# Polar metabolites in mouse MEL cells treated with the PKC inhibitor GF109203X under low folic acid

Mouse erythroleukemia (MEL) cells grown for six days in mildly folate-depleted medium (100 nM folic acid) received GF109203X or vehicle. GF109203X inhibits protein kinase C, which is proposed to link folate depletion and accumulation of the purine intermediate AICAR to premature erythroid differentiation.

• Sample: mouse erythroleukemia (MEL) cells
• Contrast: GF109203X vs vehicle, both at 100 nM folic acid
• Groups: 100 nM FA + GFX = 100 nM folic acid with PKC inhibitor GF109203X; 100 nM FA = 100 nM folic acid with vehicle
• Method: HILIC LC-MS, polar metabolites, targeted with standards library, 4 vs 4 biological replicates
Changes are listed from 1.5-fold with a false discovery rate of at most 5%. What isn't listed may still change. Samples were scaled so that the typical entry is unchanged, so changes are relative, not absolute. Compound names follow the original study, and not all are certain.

Of 81 compounds compared, 16 were higher and 18 lower in “100 nM FA + GFX” than in “100 nM FA”.

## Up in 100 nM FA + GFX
Guanosine: 86×, q=1e-05; Cytidine: 37×, q=0.0005; Guanine: 34×, q=0.0007; Citrulline: 19×, q=0.009; Inosine: 18×, q=1e-06; Pseudouridine: 12×, q=0.0003; Urocanic acid: 8.7×, q=0.04; Choline: 4.6×, q=4e-05; Glycerophosphocholine: 4.5×, q=1e-05; Hypoxanthine: 3.6×, q=0.03; Glucose: 3.3×, q=0.01; Cystine: 2.6×, q=0.009; Dihydroxyacetone phosphate: 2.2×, q=0.01; Alanine: 2×, q=0.003.
GABA: 1.8×, q=0.01; Phosphoserine: 1.6×, q=0.01.

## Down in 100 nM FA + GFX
Ribose 1-phosphate: 12×, q=0.03; AICAR: 11×, q=3e-06; dUMP: 11×, q=0.002; Coenzyme A: 10×, q=0.0004; Citric acid: 6.1×, q=0.0004; Isocitric acid: 6×, q=0.0004; Glycineamide ribonucleotide: 5.8×, q=5e-06; IMP: 4.7×, q=4e-05; S-Adenosylhomocysteine: 2.7×, q=0.006; S-Adenosylmethionine: 1.9×, q=0.004; CDP: 1.8×, q=0.004; Cystathionine: 1.8×, q=0.04; Argininosuccinic acid: 1.8×, q=0.004; Glycine: 1.7×, q=0.03; UDP: 1.7×, q=0.01; beta-Alanine: 1.7×, q=0.01; Acetyl-CoA: 1.6×, q=0.01; Phosphocholine: 1.5×, q=0.03.

Purine and thymidylate intermediates that build up when folate is low, AICAR, glycineamide ribonucleotide and dUMP, are all lower with the inhibitor, and IMP falls too. Guanosine, cytidine, guanine and inosine rise many-fold. GF109203X has off-target kinase activity, and it may also slow growth of folate-depleted cells.